**TG 16:0_33:0**

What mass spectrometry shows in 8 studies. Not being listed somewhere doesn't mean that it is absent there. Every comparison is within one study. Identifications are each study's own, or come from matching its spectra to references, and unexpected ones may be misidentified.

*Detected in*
- blood plasma (Homo sapiens): 2 studies
- blood serum (Homo sapiens): 1 study
- umbilical cord blood plasma (Homo sapiens): 1 study
- T-47D cells (Homo sapiens): 1 study
- A549 cells (Homo sapiens): 1 study
- bone marrow-derived macrophages (Mus musculus): 1 study
- liver (Mus musculus): 1 study

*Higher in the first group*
- bone marrow-derived macrophages from male C57BL/6J mice; acetylated LDL preload vs untreated: 10× (n=4)
- bone marrow-derived macrophages from male C57BL/6J mice; TLR2 ligand (48 h) vs untreated: 3.6× (n=4)
- bone marrow-derived macrophages from male C57BL/6J mice; TLR3 ligand (48 h) vs untreated: 23× (n=4)
- bone marrow-derived macrophages from male C57BL/6J mice; TLR4 ligand (48 h) vs untreated: 50× (n=4); this study has 5 more such comparisons
- bone marrow-derived macrophages differentiated in culture from C57BL/6J mice; TLR2 ligand (24 h) vs untreated: 1.8× (n=4)
- bone marrow-derived macrophages differentiated in culture from C57BL/6J mice; TLR3 ligand (24 h) vs untreated: 1.8× (n=4)
- bone marrow-derived macrophages differentiated in culture from C57BL/6J mice; TLR4 ligand (24 h) vs untreated: 2.6× (n=4)
- bone marrow-derived macrophages differentiated in culture from C57BL/6J mice; TLR7 ligand (24 h) vs untreated: 1.8× (n=4); this study has 6 more such comparisons
- bone marrow-derived macrophages from C57BL/6J mice; TLR2 ligand (48 h) vs untreated, wild type: 10× (n=4)
- bone marrow-derived macrophages from C57BL/6J mice; TLR3 ligand (48 h) vs untreated, wild type: 14× (n=3)
- bone marrow-derived macrophages from C57BL/6J mice; TLR4 ligand (48 h) vs untreated, wild type: 47× (n=4)
- bone marrow-derived macrophages from C57BL/6J mice; TLR2 ligand (48 h) vs untreated, TRIF knockout: 7.1× (n=4); this study has 2 more such comparisons
- bone marrow-derived macrophages from C57BL/6J mice; TLR2 ligand (48 h) vs untreated: 8.3× (n=4)
- bone marrow-derived macrophages from C57BL/6J mice; TLR3 ligand (48 h) vs untreated: 25× (n=4)
- bone marrow-derived macrophages from C57BL/6J mice; TLR4 ligand (48 h) vs untreated: 49× (n=4)
- bone marrow-derived macrophages from C57BL/6J mice; TLR7 ligand (48 h) vs untreated: 58× (n=4); this study has 2 more such comparisons
- bone marrow-derived macrophages from C57BL/6J mice, wild-type; interferon-beta vs untreated: 3.5× (n=4)
- bone marrow-derived macrophages from C57BL/6J mice, wild-type; interferon-gamma vs untreated: 2.7× (n=4)
- bone marrow-derived macrophages from C57BL/6J mice, wild-type; TLR3 ligand vs untreated: 11× (n=4)
- bone marrow-derived macrophages from C57BL/6J mice, wild-type; TLR4 ligand vs untreated: 34× (n=4); this study has 4 more such comparisons
- human MCF-7 breast cancer cells; giredestrant (1 nM, 7 days) vs DMSO: 2× (n=4)
- human MCF-7 breast cancer cells; palbociclib (200 nM, 7 days) vs DMSO: 1.5× (n=4)
- human MCF-7 breast cancer cells; giredestrant plus palbociclib (7 days) vs DMSO: 3.2× (n=4)

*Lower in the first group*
- human A549 lung cancer cells with doxycycline-inducible NRF2 shRNA and rescue construct; doxycycline vs no doxycycline, luciferase construct: 2× (n=4)
- human A549 lung cancer cells with doxycycline-inducible NRF2 shRNA and rescue construct; doxycycline vs no doxycycline, NRF2 Neh4,5 mutant construct: 1.5× (n=4)
- liver of adult male mice; chronic 10% CCl4 vs olive oil control: 1.6× (n=6)